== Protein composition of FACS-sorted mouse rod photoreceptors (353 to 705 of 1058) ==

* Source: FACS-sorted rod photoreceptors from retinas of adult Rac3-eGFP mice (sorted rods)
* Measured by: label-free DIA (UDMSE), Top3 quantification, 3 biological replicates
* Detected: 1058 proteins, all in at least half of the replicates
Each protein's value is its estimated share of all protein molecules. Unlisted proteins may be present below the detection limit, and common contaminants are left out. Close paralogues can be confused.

rank,gene,protein name,amount (%),seen in
353,Tubb6,Tubulin beta-6 chain,0.069,2/3
354,Sf3a1,Splicing factor 3A subunit 1,0.069,3/3
355,Dnajc8,DnaJ homolog subfamily C member 8,0.069,3/3
356,P4hb,Protein disulfide-isomerase,0.069,3/3
357,Dynll2,"Dynein light chain 2, cytoplasmic",0.069,3/3
358,Hnrnph2,Heterogeneous nuclear ribonucleoprotein H2,0.068,3/3
359,Oard1,ADP-ribose glycohydrolase OARD1,0.068,3/3
360,Pfas,Phosphoribosylformylglycinamidine synthase,0.068,3/3
361,Cat,Catalase,0.067,3/3
362,Prxl2a,Peroxiredoxin-like 2A,0.066,3/3
363,Sod2,"Superoxide dismutase [Mn], mitochondrial",0.066,3/3
364,Mapre3,Microtubule-associated protein RP/EB family member 3,0.065,3/3
365,Psmb4,Proteasome subunit beta type-4,0.065,3/3
366,H1-5,Histone H1.5,0.064,3/3
367,Tubb3,Tubulin beta-3 chain,0.064,3/3
368,Ube2m,NEDD8-conjugating enzyme Ubc12,0.064,3/3
369,Atp2a2,Sarcoplasmic/endoplasmic reticulum calcium ATPase 2,0.064,3/3
370,Prph,Peripherin,0.064,2/3
371,Pcbp4,Poly(rC)-binding protein 4,0.063,3/3
372,Acin1,Apoptotic chromatin condensation inducer in the nucleus,0.063,3/3
373,Ndufb5,"NADH dehydrogenase [ubiquinone] 1 beta subcomplex subunit 5, mitochondrial",0.063,2/3
374,Rbm14,RNA-binding protein 14,0.063,3/3
375,Camk2d,Calcium/calmodulin-dependent protein kinase type II subunit delta,0.063,3/3
376,Erh,Enhancer of rudimentary homolog,0.063,3/3
377,Uqcrc2,"Cytochrome b-c1 complex subunit 2, mitochondrial",0.063,3/3
378,Rbbp4,Histone-binding protein RBBP4,0.063,3/3
379,Actn1,Alpha-actinin-1,0.062,3/3
380,Eef2,Elongation factor 2,0.062,3/3
381,Pa2g4,Proliferation-associated protein 2G4,0.062,3/3
382,Ccdc183,Coiled-coil domain-containing protein 183,0.062,2/3
383,Cadm1,Cell adhesion molecule 1,0.062,3/3
384,Fubp1,Far upstream element-binding protein 1,0.062,3/3
385,Xpo1,Exportin-1,0.062,3/3
386,Tra2a,Transformer-2 protein homolog alpha,0.061,3/3
387,Crocc,Rootletin,0.061,3/3
388,Snap91,Clathrin coat assembly protein AP180,0.061,3/3
389,Sae1,SUMO-activating enzyme subunit 1,0.06,3/3
390,Hk2,Hexokinase-2,0.06,3/3
391,Eif2s2,Eukaryotic translation initiation factor 2 subunit 2,0.06,3/3
392,Ly75,Lymphocyte antigen 75,0.06,2/3
393,Pgm1,Phosphoglucomutase-1,0.06,3/3
394,Hmgn2,Non-histone chromosomal protein HMG-17,0.06,2/3
395,Pcif1,mRNA (2'-O-methyladenosine-N(6)-)-methyltransferase,0.059,3/3
396,S100a14,Protein S100-A14,0.059,3/3
397,Spr,Sepiapterin reductase,0.059,3/3
398,Npepps,Puromycin-sensitive aminopeptidase,0.059,3/3
399,Cct4,T-complex protein 1 subunit delta,0.059,3/3
400,Atp5mk,"ATP synthase F(0) complex subunit k, mitochondrial",0.059,3/3
401,Mpdu1,Mannose-P-dolichol utilization defect 1 protein,0.059,3/3
402,Uba2,SUMO-activating enzyme subunit 2,0.058,3/3
403,Arg1,Arginase-1,0.058,2/3
404,Eif4a1,Eukaryotic initiation factor 4A-I,0.058,3/3
405,Atp5pb,"ATP synthase peripheral stalk subunit b, mitochondrial",0.058,3/3
406,Aipl1,Aryl-hydrocarbon-interacting protein-like 1,0.057,3/3
407,Snrpa,U1 small nuclear ribonucleoprotein A,0.057,3/3
408,Ddb1,DNA damage-binding protein 1,0.057,3/3
409,Lsm2,U6 snRNA-associated Sm-like protein LSm2,0.057,3/3
410,Reep6,Receptor expression-enhancing protein 6,0.057,3/3
411,Faim,Fas apoptotic inhibitory molecule 1,0.057,3/3
412,Vdac2,Non-selective voltage-gated ion channel VDAC2,0.056,3/3
413,Sf3b6,Splicing factor 3B subunit 6,0.056,3/3
414,Cse1l,Exportin-2,0.056,3/3
415,Rab26,Ras-related protein Rab-26,0.056,3/3
416,Uqcrb,Cytochrome b-c1 complex subunit 7,0.056,3/3
417,Ppa2,"Inorganic pyrophosphatase 2, mitochondrial",0.056,3/3
418,Ndrg3,Protein NDRG3,0.056,3/3
419,Rack1,Small ribosomal subunit protein RACK1,0.055,3/3
420,Ybx1,Y-box-binding protein 1,0.055,3/3
421,Cacybp,Calcyclin-binding protein,0.055,3/3
422,Add1,Alpha-adducin,0.055,3/3
423,Hspa1l,Heat shock 70 kDa protein 1-like,0.055,3/3
424,Puf60,Poly(U)-binding-splicing factor PUF60,0.055,3/3
425,Hint1,Adenosine 5'-monophosphoramidase HINT1,0.055,2/3
426,U2af1,Splicing factor U2AF 35 kDa subunit,0.054,3/3
427,Nptn,Neuroplastin,0.054,3/3
428,Ddx21,Nucleolar RNA helicase 2,0.054,3/3
429,Lgalsl,Galectin-related protein,0.054,3/3
430,Hsp90ab1,Heat shock protein HSP 90-beta,0.053,3/3
431,Tulp1,Tubby-related protein 1,0.053,3/3
432,Rplp0,Large ribosomal subunit protein uL10,0.053,3/3
433,Rpl11,Large ribosomal subunit protein uL5,0.053,3/3
434,Vapa,Vesicle-associated membrane protein-associated protein A,0.053,3/3
435,Ndufa4,Cytochrome c oxidase subunit NDUFA4,0.052,3/3
436,Lsm4,U6 snRNA-associated Sm-like protein LSm4,0.052,3/3
437,Eif2s3x,"Eukaryotic translation initiation factor 2 subunit 3, X-linked",0.052,3/3
438,Dlg4,Disks large homolog 4,0.052,3/3
439,Htatsf1,17S U2 SnRNP complex component HTATSF1,0.052,3/3
440,Yars1,"Tyrosine--tRNA ligase, cytoplasmic",0.052,3/3
441,Pafah1b1,Platelet-activating factor acetylhydrolase IB subunit beta,0.051,3/3
442,Prpf31,U4/U6 small nuclear ribonucleoprotein Prp31,0.051,2/3
443,Aqp1,Aquaporin-1,0.051,3/3
444,Smc1a,Structural maintenance of chromosomes protein 1A,0.051,3/3
445,Lmna,Prelamin-A/C,0.051,2/3
446,Vps13a,Intermembrane lipid transfer protein VPS13A,0.051,2/3
447,Gdi2,Rab GDP dissociation inhibitor beta,0.05,3/3
448,Atp6v1c1,V-type proton ATPase subunit C 1,0.05,3/3
449,S100a16,Protein S100-A16,0.05,3/3
450,Prkcsh,Glucosidase 2 subunit beta,0.05,3/3
451,Rom1,Rod outer segment membrane protein 1,0.05,3/3
452,Psma1,Proteasome subunit alpha type-1,0.05,3/3
453,Psmb2,Proteasome subunit beta type-2,0.05,3/3
454,Ap1b1,AP-1 complex subunit beta-1,0.05,3/3
455,Ap2a2,AP-2 complex subunit alpha-2,0.05,3/3
456,Psma2,Proteasome subunit alpha type-2,0.05,3/3
457,Srsf10,Serine/arginine-rich splicing factor 10,0.05,3/3
458,Cpsf7,Cleavage and polyadenylation specificity factor subunit 7,0.05,3/3
459,Hibadh,"3-hydroxyisobutyrate dehydrogenase, mitochondrial",0.049,3/3
460,Tmem33,Transmembrane protein 33,0.049,2/3
461,Eif1,Eukaryotic translation initiation factor 1,0.049,3/3
462,Snap25,Synaptosomal-associated protein 25,0.049,3/3
463,Csnk2b,Casein kinase II subunit beta,0.048,3/3
464,Dynll1,"Dynein light chain 1, cytoplasmic",0.048,3/3
465,Luc7l3,Luc7-like protein 3,0.048,3/3
466,Snrpa1,U2 small nuclear ribonucleoprotein A',0.048,3/3
467,Snrnp40,U5 small nuclear ribonucleoprotein 40 kDa protein,0.047,3/3
468,Fam98b,Protein FAM98B,0.047,3/3
469,Actl6a,Actin-like protein 6A,0.047,3/3
470,Usp7,Ubiquitin carboxyl-terminal hydrolase 7,0.047,3/3
471,Ruvbl2,RuvB-like 2,0.047,3/3
472,Tubb2a,Tubulin beta-2A chain,0.047,3/3
473,Rab14,Ras-related protein Rab-14,0.047,3/3
474,Asl,Argininosuccinate lyase,0.047,3/3
475,Mpp4,MAGUK p55 subfamily member 4,0.047,3/3
476,Dgke,Diacylglycerol kinase epsilon,0.047,3/3
477,Psma5,Proteasome subunit alpha type-5,0.046,3/3
478,Erlin2,Erlin-2,0.046,3/3
479,Rhoa,Transforming protein RhoA,0.046,3/3
480,Snrpd1,Small nuclear ribonucleoprotein Sm D1,0.046,2/3
481,Ccar1,Cell division cycle and apoptosis regulator protein 1,0.046,3/3
482,Tmem109,Voltage-gated monoatomic cation channel TMEM109,0.045,3/3
483,Cpsf6,Cleavage and polyadenylation specificity factor subunit 6,0.045,3/3
484,Ilf3,Interleukin enhancer-binding factor 3,0.045,3/3
485,Hdgfl2,Hepatoma-derived growth factor-related protein 2,0.045,3/3
486,Tsnax,Translin-associated protein X,0.045,3/3
487,Ilkap,Integrin-linked kinase-associated serine/threonine phosphatase 2C,0.045,3/3
488,Sh3gl2,Endophilin-A1,0.045,3/3
489,Smc3,Structural maintenance of chromosomes protein 3,0.045,3/3
490,Tlcd3b,Ceramide synthase,0.044,3/3
491,Cfl2,Cofilin-2,0.044,2/3
492,Ruvbl1,RuvB-like 1,0.044,3/3
493,Atp5f1c,"ATP synthase F(1) complex subunit gamma, mitochondrial",0.044,2/3
494,Ddx39a,ATP-dependent RNA helicase DDX39A,0.044,3/3
495,Thrap3,Thyroid hormone receptor-associated protein 3,0.044,2/3
496,Psmc2,26S proteasome regulatory subunit 7,0.044,3/3
497,Fabp5,Fatty acid-binding protein 5,0.044,2/3
498,Ppib,Peptidyl-prolyl cis-trans isomerase B,0.043,3/3
499,Snrnp70,U1 small nuclear ribonucleoprotein 70 kDa,0.043,3/3
500,Rpl22,Large ribosomal subunit protein eL22,0.043,3/3
501,Prmt1,Protein arginine N-methyltransferase 1,0.043,3/3
502,Tbc1d25,TBC1 domain family member 25,0.043,2/3
503,Ppp1cc,Serine/threonine-protein phosphatase PP1-gamma catalytic subunit,0.043,3/3
504,Cops4,COP9 signalosome complex subunit 4,0.043,3/3
505,Sf1,Splicing factor 1,0.042,3/3
506,Ddt,D-dopachrome decarboxylase,0.042,3/3
507,Hspa9,"Stress-70 protein, mitochondrial",0.042,3/3
508,Ppp1cb,Serine/threonine-protein phosphatase PP1-beta catalytic subunit,0.042,3/3
509,H1-3,Histone H1.3,0.042,3/3
510,Tubb1,Tubulin beta-1 chain,0.042,3/3
511,Smarcc2,SWI/SNF complex subunit SMARCC2,0.041,3/3
512,Pde6d,"Retinal rod rhodopsin-sensitive cGMP 3',5'-cyclic phosphodiesterase subunit delta",0.041,3/3
513,Srrt,Serrate RNA effector molecule homolog,0.041,3/3
514,Hnrnpll,Heterogeneous nuclear ribonucleoprotein L-like,0.041,3/3
515,Rpl12,Large ribosomal subunit protein uL11,0.041,3/3
516,Arf4,ADP-ribosylation factor 4,0.041,3/3
517,Pgrmc1,Membrane-associated progesterone receptor component 1,0.041,3/3
518,Gfap,Glial fibrillary acidic protein,0.041,3/3
519,Ppp2cb,Serine/threonine-protein phosphatase 2A catalytic subunit beta isoform,0.041,3/3
520,Snrpg,Small nuclear ribonucleoprotein G,0.04,3/3
521,Hk1,Hexokinase-1,0.04,3/3
522,Immt,MICOS complex subunit Mic60,0.04,2/3
523,Ldhc,L-lactate dehydrogenase C chain,0.04,2/3
524,Smu1,WD40 repeat-containing protein SMU1,0.04,3/3
525,Add3,Gamma-adducin,0.04,3/3
526,Pafah1b2,Platelet-activating factor acetylhydrolase IB subunit alpha2,0.04,3/3
527,Bpnt1,"3'(2'),5'-bisphosphate nucleotidase 1",0.04,3/3
528,Eif4a2,Eukaryotic initiation factor 4A-II,0.04,3/3
529,Ppp2ca,Serine/threonine-protein phosphatase 2A catalytic subunit alpha isoform,0.039,2/3
530,Inpp1,Inositol polyphosphate 1-phosphatase,0.039,3/3
531,Uqcrc1,"Cytochrome b-c1 complex subunit 1, mitochondrial",0.039,3/3
532,Cox6c,Cytochrome c oxidase subunit 6C,0.039,3/3
533,Rps3,Small ribosomal subunit protein uS3,0.039,3/3
534,Akr1a1,Aldo-keto reductase family 1 member A1,0.039,3/3
535,Pabpn1,Polyadenylate-binding protein 2,0.039,3/3
536,Lin7c,Protein lin-7 homolog C,0.039,3/3
537,Ccar2,Cell cycle and apoptosis regulator protein 2,0.039,3/3
538,Gls,"Glutaminase kidney isoform, mitochondrial",0.038,3/3
539,Cbx1,Chromobox protein homolog 1,0.038,3/3
540,Sar1a,Small COPII coat GTPase SAR1A,0.038,3/3
541,Gtf2f2,General transcription factor IIF subunit 2,0.038,3/3
542,Atp6v1g1,V-type proton ATPase subunit G 1,0.038,3/3
543,Snrpc,U1 small nuclear ribonucleoprotein C,0.038,3/3
544,Syt5,Synaptotagmin-5,0.038,3/3
545,Prdx5,"Peroxiredoxin-5, mitochondrial",0.038,3/3
546,Safb,Scaffold attachment factor B1,0.038,3/3
547,Rps10,Small ribosomal subunit protein eS10,0.037,3/3
548,Uba3,NEDD8-activating enzyme E1 catalytic subunit,0.037,3/3
549,Nucks1,Nuclear ubiquitous casein and cyclin-dependent kinase substrate 1,0.037,3/3
550,St13,Hsc70-interacting protein,0.037,2/3
551,Sf3b1,Splicing factor 3B subunit 1,0.037,3/3
552,Dnpep,Aspartyl aminopeptidase,0.037,3/3
553,Nme1,Nucleoside diphosphate kinase A,0.037,3/3
554,Atp5pd,"ATP synthase peripheral stalk subunit d, mitochondrial",0.037,3/3
555,Nop56,Nucleolar protein 56,0.037,3/3
556,Atp6v1d,V-type proton ATPase subunit D,0.036,3/3
557,Srsf6,Serine/arginine-rich splicing factor 6,0.036,3/3
558,Prdx6,Peroxiredoxin-6,0.036,3/3
559,Slc25a12,"Electrogenic aspartate/glutamate antiporter SLC25A12, mitochondrial",0.036,3/3
560,Rps20,Small ribosomal subunit protein uS10,0.036,3/3
561,Atp5me,"ATP synthase F(0) complex subunit e, mitochondrial",0.036,2/3
562,Napb,Beta-soluble NSF attachment protein,0.036,3/3
563,Gnao1,Guanine nucleotide-binding protein G(o) subunit alpha,0.036,3/3
564,Agpat4,1-acyl-sn-glycerol-3-phosphate acyltransferase delta,0.036,2/3
565,Uqcr10,Cytochrome b-c1 complex subunit 9,0.036,3/3
566,Atp1a2,Sodium/potassium-transporting ATPase subunit alpha-2,0.036,3/3
567,Capzb,F-actin-capping protein subunit beta,0.036,3/3
568,Cisd2,CDGSH iron-sulfur domain-containing protein 2,0.036,3/3
569,Tmx2,Thioredoxin-related transmembrane protein 2,0.036,3/3
570,Ndufv1,"NADH dehydrogenase [ubiquinone] flavoprotein 1, mitochondrial",0.036,3/3
571,Rsl1d1,Ribosomal L1 domain-containing protein 1,0.036,3/3
572,Ptms,Parathymosin,0.036,3/3
573,Ywhag,14-3-3 protein gamma,0.035,3/3
574,Cops2,COP9 signalosome complex subunit 2,0.035,3/3
575,Nae1,NEDD8-activating enzyme E1 regulatory subunit,0.035,3/3
576,Ube2d3,Ubiquitin-conjugating enzyme E2 D3,0.035,2/3
577,Top1,DNA topoisomerase 1,0.035,3/3
578,Grk1,Rhodopsin kinase GRK1,0.034,3/3
579,Fen1,Flap endonuclease 1,0.034,3/3
580,Dlat,"Dihydrolipoyllysine-residue acetyltransferase component of pyruvate dehydrogenase complex, mitochondrial",0.034,3/3
581,Acat1,"Acetyl-CoA acetyltransferase, mitochondrial",0.034,3/3
582,Ppp1r7,Protein phosphatase 1 regulatory subunit 7,0.034,3/3
583,Ctbp1,C-terminal-binding protein 1,0.033,3/3
584,Psmc5,26S proteasome regulatory subunit 8,0.033,3/3
585,Sec14l2,SEC14-like protein 2,0.033,3/3
586,Nceh1,Neutral cholesterol ester hydrolase 1,0.033,3/3
587,Cbr1,Carbonyl reductase [NADPH] 1,0.033,3/3
588,Pde6a,"Rod cGMP-specific 3',5'-cyclic phosphodiesterase subunit alpha",0.033,3/3
589,Guca1b,Guanylyl cyclase-activating protein 2,0.033,3/3
590,Rlbp1,Retinaldehyde-binding protein 1,0.033,3/3
591,Tnpo1,Transportin-1,0.033,3/3
592,Ybx3,Y-box-binding protein 3,0.032,3/3
593,Dnm1,Dynamin-1,0.032,3/3
594,Aldh7a1,Alpha-aminoadipic semialdehyde dehydrogenase,0.032,3/3
595,Ube2i,SUMO-conjugating enzyme UBC9,0.032,3/3
596,S100a11,Protein S100-A11,0.032,2/3
597,Rps6,Small ribosomal subunit protein eS6,0.032,3/3
598,Psmc3,26S proteasome regulatory subunit 6A,0.032,3/3
599,Nt5e,5'-nucleotidase,0.032,3/3
600,Bcap31,B-cell receptor-associated protein 31,0.032,3/3
601,Pabpc1,Polyadenylate-binding protein 1,0.032,3/3
602,Cdipt,CDP-diacylglycerol--inositol 3-phosphatidyltransferase,0.032,3/3
603,Ddx46,Probable ATP-dependent RNA helicase DDX46,0.032,3/3
604,Nccrp1,F-box only protein 50,0.032,2/3
605,Ankrd11,Ankyrin repeat domain-containing protein 11,0.032,2/3
606,Gsr,"Glutathione reductase, mitochondrial",0.032,3/3
607,Atp1a1,Sodium/potassium-transporting ATPase subunit alpha-1,0.032,3/3
608,Akr1e2,"1,5-anhydro-D-fructose reductase",0.032,3/3
609,Vim,Vimentin,0.031,3/3
610,Sncb,Beta-synuclein,0.031,2/3
611,Ndufs1,"NADH-ubiquinone oxidoreductase 75 kDa subunit, mitochondrial",0.031,3/3
612,Pacsin2,Protein kinase C and casein kinase substrate in neurons protein 2,0.031,3/3
613,Chtop,Chromatin target of PRMT1 protein,0.031,3/3
614,Gtf2i,General transcription factor II-I,0.031,3/3
615,Nr2e3,Photoreceptor-specific nuclear receptor,0.031,3/3
616,Actn4,Alpha-actinin-4,0.031,3/3
617,Wdr5,WD repeat-containing protein 5,0.03,3/3
618,Fkbp3,Peptidyl-prolyl cis-trans isomerase FKBP3,0.03,2/3
619,Hdac1,Histone deacetylase 1,0.03,3/3
620,Apeh,Acylamino-acid-releasing enzyme,0.03,3/3
621,Kpnb1,Importin subunit beta-1,0.03,3/3
622,Adsl,Adenylosuccinate lyase,0.03,3/3
623,Cndp2,Cytosolic non-specific dipeptidase,0.03,3/3
624,Lancl2,LanC-like protein 2,0.03,3/3
625,Naxe,NAD(P)H-hydrate epimerase,0.03,3/3
626,Rbp3,Retinol-binding protein 3,0.03,3/3
627,Tmed10,Transmembrane emp24 domain-containing protein 10,0.03,3/3
628,Mat2a,S-adenosylmethionine synthase isoform type-2,0.03,2/3
629,Afg2a,ATPase family gene 2 protein homolog A,0.03,3/3
630,Pdxk,Pyridoxal kinase,0.03,2/3
631,Fbl,rRNA 2'-O-methyltransferase fibrillarin,0.03,3/3
632,Impdh2,Inosine-5'-monophosphate dehydrogenase 2,0.029,3/3
633,Gmps,GMP synthase [glutamine-hydrolyzing],0.029,3/3
634,Anxa7,Annexin A7,0.029,2/3
635,Ap2a1,AP-2 complex subunit alpha-1,0.029,3/3
636,Adprs,ADP-ribosylhydrolase ARH3,0.029,2/3
637,Otub1,Ubiquitin thioesterase OTUB1,0.029,3/3
638,Prep,Prolyl endopeptidase,0.029,3/3
639,Cul3,Cullin-3,0.029,3/3
640,Glyr1,Cytokine-like nuclear factor N-PAC,0.028,3/3
641,Snrpf,Small nuclear ribonucleoprotein F,0.028,3/3
642,Sf3b2,Splicing factor 3B subunit 2,0.028,2/3
643,Rab2a,Ras-related protein Rab-2A,0.028,3/3
644,Guca1a,Guanylyl cyclase-activating protein 1,0.028,3/3
645,Ncbp1,Nuclear cap-binding protein subunit 1,0.028,3/3
646,Get3,ATPase GET3,0.028,3/3
647,Vrk1,Serine/threonine-protein kinase VRK1,0.028,3/3
648,Gnaz,Guanine nucleotide-binding protein G(z) subunit alpha,0.027,3/3
649,Rnmt,mRNA cap guanine-N(7) methyltransferase,0.027,3/3
650,Cnrip1,CB1 cannabinoid receptor-interacting protein 1,0.027,3/3
651,Ranbp3,Ran-binding protein 3,0.027,2/3
652,Mtatp8,ATP synthase F(0) complex subunit 8,0.027,2/3
653,Sfn,14-3-3 protein sigma,0.027,2/3
654,Rpl30,Large ribosomal subunit protein eL30,0.027,3/3
655,Psmd5,26S proteasome non-ATPase regulatory subunit 5,0.027,3/3
656,Memo1,Protein MEMO1,0.027,3/3
657,Rpn1,Dolichyl-diphosphooligosaccharide--protein glycosyltransferase subunit 1,0.027,3/3
658,Cotl1,Coactosin-like protein,0.027,3/3
659,Dld,"Dihydrolipoyl dehydrogenase, mitochondrial",0.026,2/3
660,Vapb,Vesicle-associated membrane protein-associated protein B,0.026,3/3
661,Thyn1,Thymocyte nuclear protein 1,0.026,2/3
662,Cmas,N-acylneuraminate cytidylyltransferase,0.026,3/3
663,Cycs,"Cytochrome c, somatic",0.026,3/3
664,Rab10,Ras-related protein Rab-10,0.026,3/3
665,Mef2d,Myocyte-specific enhancer factor 2D,0.026,2/3
666,Eif1a,Eukaryotic translation initiation factor 1A,0.026,3/3
667,Trnt1,"CCA tRNA nucleotidyltransferase 1, mitochondrial",0.026,2/3
668,Ube2e3,Ubiquitin-conjugating enzyme E2 E3,0.026,3/3
669,Esrrb,Steroid hormone receptor ERR2,0.026,3/3
670,Napg,Gamma-soluble NSF attachment protein,0.026,2/3
671,Rab7a,Ras-related protein Rab-7a,0.025,3/3
672,Fh,"Fumarate hydratase, mitochondrial",0.025,3/3
673,Ndufa13,NADH dehydrogenase [ubiquinone] 1 alpha subcomplex subunit 13,0.025,3/3
674,Rab11b,Ras-related protein Rab-11B,0.025,3/3
675,Cisd1,CDGSH iron-sulfur domain-containing protein 1,0.025,2/3
676,Dnaja2,DnaJ homolog subfamily A member 2,0.025,3/3
677,Qdpr,Dihydropteridine reductase,0.025,3/3
678,Arl6,ADP-ribosylation factor-like protein 6,0.024,3/3
679,Farsb,Phenylalanine--tRNA ligase beta subunit,0.024,2/3
680,Thumpd1,THUMP domain-containing protein 1,0.024,3/3
681,Hagh,"Hydroxyacylglutathione hydrolase, mitochondrial",0.024,2/3
682,Ulk4,Serine/threonine-protein kinase ULK4,0.024,2/3
683,Macroh2a2,Core histone macro-H2A.2,0.024,3/3
684,Pklr,Pyruvate kinase PKLR,0.024,3/3
685,Capza1,F-actin-capping protein subunit alpha-1,0.024,3/3
686,Supt5h,Transcription elongation factor SPT5,0.024,3/3
687,Akr1b1,Aldo-keto reductase family 1 member B1,0.024,3/3
688,RtcA,RNA 3'-terminal phosphate cyclase,0.024,3/3
689,Acsl1,Long-chain-fatty-acid--CoA ligase 1,0.024,2/3
690,Rab18,Ras-related protein Rab-18,0.024,3/3
691,Tmem35a,Novel acetylcholine receptor chaperone,0.024,3/3
692,Rps8,Small ribosomal subunit protein eS8,0.023,2/3
693,Ncbp2,Nuclear cap-binding protein subunit 2,0.023,3/3
694,Pgls,6-phosphogluconolactonase,0.023,3/3
695,Dpp3,Dipeptidyl peptidase 3,0.023,3/3
696,Rpl19,Large ribosomal subunit protein eL19,0.023,3/3
697,Pmfbp1,Polyamine-modulated factor 1-binding protein 1,0.023,2/3
698,Lrrc59,Leucine-rich repeat-containing protein 59,0.023,3/3
699,Cops5,COP9 signalosome complex subunit 5,0.023,3/3
700,Ppil1,Peptidyl-prolyl cis-trans isomerase-like 1,0.023,2/3
701,Adk,Adenosine kinase,0.022,2/3
702,Rab1b,Ras-related protein Rab-1B,0.022,3/3
703,Cdc37,Hsp90 co-chaperone Cdc37,0.022,3/3
704,Oxct1,"Succinyl-CoA:3-ketoacid coenzyme A transferase 1, mitochondrial",0.022,3/3
705,Pgrmc2,Membrane-associated progesterone receptor component 2,0.022,3/3